Homo sapiens Secernin-3 (SCRN3) (entries 1 to 164 of 329)

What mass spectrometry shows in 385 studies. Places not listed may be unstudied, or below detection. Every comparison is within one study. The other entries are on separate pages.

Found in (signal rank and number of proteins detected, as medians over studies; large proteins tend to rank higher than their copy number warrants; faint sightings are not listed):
  type 2 skeletal muscle fibers [rank 920 of 1900 (1 study)]
  type 1 skeletal muscle fibers [rank 970 of 1900 (1 study)]
  left ventricle myocardium [rank 1200 of 2700 (1 study)]
  mammary epithelial and breast cancer cell lines [rank 1600 of 4300 (1 study)]
  skeletal muscle [rank 1400 of 3000 (9 studies, middle half 1200 to 1600)]
  white matter [rank 2100 of 6900 (1 study)]
  LM2 cells [rank 2200 of 7400 (1 study)]
  Ewing sarcoma cells [rank 2200 of 7300 (1 study)]
  Flp-In 293 cells [rank 2200 of 7700 (1 study)]
  myocardium [rank 2000 of 6000 (1 study)]
  dermal fibroblasts [rank 2100 of 6400 (3 studies, 430 to 4000)]
  THP-1 macrophages [rank 1700 of 4400 (2 studies, 1100 to 2300)]
  cultured breast cell line [rank 2200 of 6900 (1 study)]
  cerebral organoids [rank 2200 of 7200 (4 studies, 1700 to 4600)]
  skin organoid epidermis [rank 2200 of 7100 (1 study)]
  AML cells [rank 2100 of 6200 (2 studies, 1400 to 2800)]
  myotubes [rank 1900 of 4800 (1 study)]
  right ventricle myocardium [rank 1400 of 2600 (1 study)]
  blood platelets [rank 1800 of 4100 (1 study)]
  mammary xenograft tumor (Homo sapiens with Mus musculus) [rank 2600 of 8100 (1 study)]
  temporal artery [rank 1900 of 4200 (1 study)]
  skin fibroblasts [rank 2700 of 7300 (2 studies, 2400 to 3000)]
  iPSC-derived neurons [rank 2700 of 7600 (2 studies, 2600 to 2900)]
  organotypic epidermis [rank 2600 of 6700 (1 study)]
  Ewing sarcoma xenograft tumors (Homo sapiens with Mus musculus) [rank 2400 of 5600 (1 study)]
  coronary artery smooth muscle cells [rank 2100 of 4000 (1 study)]
  frontal cortex [rank 2500 of 5500 (2 studies, 2200 to 2800)]
  substantia nigra [rank 2400 of 5200 (1 study)]
  IMR-90 cells [rank 2900 of 7500 (1 study)]
  U251 cells [rank 2800 of 6600 (2 studies, 2700 to 2900)]
  left ventricle [rank 2400 of 5000 (5 studies, 1900 to 4300)]
  platelets [rank 2000 of 3300 (2 studies, 1600 to 2400)]
  differentiated neural progenitor cells [rank 2700 of 5900 (1 study)]
  A549 cells (Homo sapiens with Simian adenovirus Y25 with Severe acute respiratory syndrome coronavirus 2) [rank 2800 of 6400 (1 study)]
  iPSC-derived neuronal cells [rank 3100 of 7600 (1 study)]
  iPSC-derived astrocytes (Homo sapiens with JC polyomavirus) [rank 3100 of 7600 (1 study)]
  HMC3 cells [rank 3200 of 8200 (1 study)]
  retinal pigment epithelium [rank 3000 of 7100 (1 study)]
  glioblastoma tumor [rank 2000 of 3100 (1 study)]
  cortical organoids [rank 2600 of 5400 (2 studies, 2100 to 3100)]
  MDA-MB-415 cells [rank 2300 of 4000 (1 study)]
  NBL-S cells [rank 2200 of 3900 (1 study)]
  brain [rank 2700 of 5700 (2 studies, 2200 to 3300)]
  MNT-1 cells [rank 2700 of 5800 (2 studies, 2200 to 3300)]
  dorsolateral prefrontal cortex [rank 1900 of 2800 (1 study)]
  SNU-387 cells [rank 2900 of 6300 (2 studies, 2700 to 3000)]
  left atrium [rank 2700 of 5300 (1 study)]
  synovial fibroblasts [rank 2900 of 6000 (1 study)]
  glioblastoma cells [rank 3200 of 7200 (3 studies, 2500 to 3500)]
  soleus muscle [rank 2600 of 4700 (2 studies, 1700 to 3400)]
  A673 cells [rank 3000 of 6300 (1 study)]
  MRC-5 cells (Homo sapiens with Simian adenovirus Y25 with Severe acute respiratory syndrome coronavirus 2) [rank 2900 of 5900 (1 study)]
  cultured adipocytes [rank 2900 of 6000 (1 study)]
  NB1 cells [rank 3400 of 8300 (2 studies, 3200 to 3700)]
  bone marrow mesenchymal stromal cells [rank 2900 of 5800 (1 study)]
  SH-SY5Y cells [rank 3400 of 8000 (10 studies, middle half 3100 to 4000)]
  subcutaneous adipose tissue [rank 2400 of 3900 (1 study)]
  heart left ventricle [rank 3200 of 6800 (2 studies, 2900 to 3400)]
  MRC-5 cells [rank 3000 of 5900 (1 study)]
  occipital artery [rank 2500 of 4200 (1 study)]
  medulloblastoma [rank 3400 of 7700 (2 studies, 2800 to 4000)]
  heart [rank 2600 of 4300 (2 studies, 2400 to 2800)]
  LNCaP cells [rank 3100 of 6400 (4 studies, 2400 to 4000)]
  DAOY cells [rank 3300 of 7000 (1 study)]
  HL-60 cells [rank 3000 of 5900 (1 study)]
  placenta barrier model [rank 3300 of 7000 (1 study)]
  interventricular septum [rank 2900 of 5400 (1 study)]
  SK-MEL-147 cells [rank 3600 of 8000 (1 study)]
  granulosa cells [rank 2400 of 3400 (1 study)]
  BT-474 cells [rank 3600 of 8000 (2 studies, 3200 to 4000)]
  HEK293T cells [rank 3400 of 7000 (23 studies, middle half 2600 to 3800)]
  pancreatic islets [rank 3400 of 6900 (1 study)]
  KGN cells [rank 2700 of 4200 (2 studies, 2100 to 3200)]
  melanoma cells [rank 3500 of 7400 (1 study)]
  breast [rank 3500 of 7300 (1 study)]
  SK-MEL-2 cells [rank 3700 of 8000 (1 study)]
  HFFF-TERT fibroblasts (Homo sapiens with human cytomegalovirus) [rank 3100 of 5800 (1 study)]
  VCaP cells [rank 3300 of 6300 (2 studies, 3000 to 3500)]
  peripheral blood mononuclear cells [rank 3300 of 6500 (2 studies)]
  MV4-11 cells [rank 3500 of 7400 (3 studies, 3500 to 3900)]
  right atrium [rank 3000 of 5200 (2 studies, 2900 to 3100)]
  liver [rank 2900 of 4900 (7 studies, 2600 to 3600)]
  NALM-6 cells [rank 3700 of 8100 (1 study)]
  K562 cells [rank 3600 of 7300 (12 studies, middle half 2900 to 3900)]
  K029A cells [rank 3400 of 6600 (1 study)]
  HT-1080 cells [rank 3800 of 8200 (3 studies, 3000 to 4500)]
  MM6 cells [rank 3300 of 5900 (1 study)]
  T47D cells [rank 3500 of 6900 (1 study)]
  KM12C cells [rank 3500 of 6800 (1 study)]
  mesenchymal stem cells [rank 3600 of 6900 (2 studies, 3500 to 3600)]
  H460 cells [rank 3500 of 6500 (1 study)]
  OCI-Ly1 cells [rank 3800 of 7900 (1 study)]
  iPSC-derived dopaminergic neurons [rank 4100 of 8800 (1 study)]
  HEK293 cells [rank 3700 of 7200 (21 studies, middle half 2700 to 4200)]
  iPSC-derived cortical neurons [rank 3200 of 5500 (2 studies, 2200 to 4200)]
  1BR3-hTERT cells [rank 3700 of 7400 (1 study)]
  SK-N-BE(2) cells [rank 3600 of 6800 (2 studies, 3300 to 3900)]
  mesangial cells [rank 3600 of 6800 (1 study)]
  dental pulp stem cells [rank 2900 of 4400 (1 study)]
  jejunal enterocytes [rank 3400 of 6200 (1 study)]
  MCF10A cells [rank 3800 of 7400 (3 studies, 3700 to 4600)]
  THP-1 cells [rank 3400 of 6100 (6 studies, 2300 to 4400)]
  EA.hy926 cells [rank 3900 of 7900 (2 studies, 3500 to 4300)]
  induced neurons [rank 3800 of 7600 (3 studies, 3100 to 4300)]
  SW480 cells [rank 3900 of 7900 (3 studies, 3500 to 4600)]
  entorhinal cortex [rank 3100 of 4800 (1 study)]
  A549-ACE2 cells (Homo sapiens with Severe acute respiratory syndrome coronavirus 2) [rank 3500 of 6300 (1 study)]
  foreskin fibroblasts [rank 3800 of 7200 (1 study)]
  LX-2 cells [rank 3800 of 7300 (2 studies, 2600 to 5000)]
  MM.1S cells [rank 3700 of 6800 (5 studies, 2500 to 3900)]
  hippocampus [rank 3100 of 4700 (2 studies, 2500 to 3600)]
  synovial membrane [rank 3700 of 7000 (1 study)]
  medulloblastoma tumor [rank 4100 of 8300 (1 study)]
  U937 cells [rank 3300 of 5400 (2 studies, 3200 to 3400)]
  urothelial cells [rank 3900 of 7500 (1 study)]
  QBI-293 cells [rank 3800 of 7000 (1 study)]
  urothelial cells (Homo sapiens with BK polyomavirus) [rank 3900 of 7500 (1 study)]
  MCF7 and T47D cells [rank 3900 of 7400 (1 study)]
  OCI-AML2 cells [rank 3600 of 6100 (1 study)]
  exocrine pancreas [rank 3800 of 6700 (1 study)]
  perirhinal cortex [rank 3200 of 4900 (1 study)]
  A-498 cells [rank 4000 of 7400 (1 study)]
  MelJuSo cells [rank 3800 of 6700 (1 study)]
  choroid plexus organoids [rank 3700 of 6300 (1 study)]
  RKO cells [rank 3800 of 6600 (2 studies, 3200 to 4400)]
  lymphoma cell lines [rank 4400 of 9100 (1 study)]
  HFFF-TERT fibroblasts [rank 3900 of 6900 (2 studies, 2500 to 5200)]
  BT-20 cells [rank 3600 of 6000 (2 studies, 2300 to 4900)]
  iPSC-derived midbrain dopaminergic neurons [rank 3900 of 6800 (2 studies, 3600 to 4200)]
  SW1463 cells [rank 4400 of 8600 (1 study)]
  SIG-M5 cells [rank 3600 of 5800 (1 study)]
  iPSC-derived neural cells [rank 4300 of 8300 (1 study)]
  cerebral cortex [rank 3500 of 5600 (3 studies, 2800 to 4100)]
  A549 cells [rank 4200 of 8000 (8 studies, middle half 3900 to 4800)]
  WM239A cells [rank 4000 of 7200 (1 study)]
  cardiac organoids [rank 3400 of 5200 (2 studies, 2600 to 4200)]
  A549-ACE2 cells [rank 3800 of 6300 (1 study)]
  dentate gyrus [rank 3300 of 4900 (1 study)]
  PSN1 cells [rank 4500 of 8900 (1 study)]
  Flp-In T-REx 293 cells [rank 4300 of 8300 (1 study)]
  UT-7 cells [rank 3600 of 5900 (1 study)]
  LGG275 astrocytoma cells [rank 3500 of 5300 (1 study)]
  HFFF-TERT fibroblasts (Homo sapiens with Vaccinia virus) [rank 4000 of 6900 (2 studies, 2700 to 5300)]
  SET-2 cells [rank 3700 of 5900 (1 study)]
  jejunal mucosa [rank 3800 of 6400 (1 study)]
  HEK293 Flp-In cells [rank 4400 of 8400 (1 study)]
  MOLT-4 cells [rank 3400 of 5000 (1 study)]
  anterior lens capsule [rank 3600 of 5500 (1 study)]
  germinal vesicle oocytes [rank 3700 of 6000 (1 study)]
  HCCLM3 cells [rank 3700 of 5800 (1 study)]
  A549 cells (Homo sapiens with Human adenovirus C serotype 5) [rank 3600 of 5600 (1 study)]
  telencephalic organoids [rank 3700 of 5900 (1 study)]
  AMO-1 cells [rank 3500 of 5300 (1 study)]
  CD34+ hematopoietic stem/progenitor cells [rank 4100 of 7000 (1 study)]
  PC-3 cells [rank 4100 of 7200 (6 studies, 2800 to 5100)]
  SK-MEL-28 cells [rank 5100 of 11000 (1 study)]
  PANC-1 cells [rank 4300 of 7800 (3 studies, 4000 to 4500)]
  cardiac endothelial cells [rank 4500 of 8400 (1 study)]
  lung endothelial cells [rank 4500 of 8500 (1 study)]
  colorectal tumor [rank 4400 of 8000 (2 studies, 2800 to 6100)]
  NCI-H660 cells [rank 4800 of 9500 (1 study)]
  SKM-1 cells [rank 3800 of 6000 (1 study)]
  H441 cells [rank 4300 of 7600 (1 study)]
  DLD-1 cells [rank 4700 of 8900 (3 studies, 3500 to 5300)]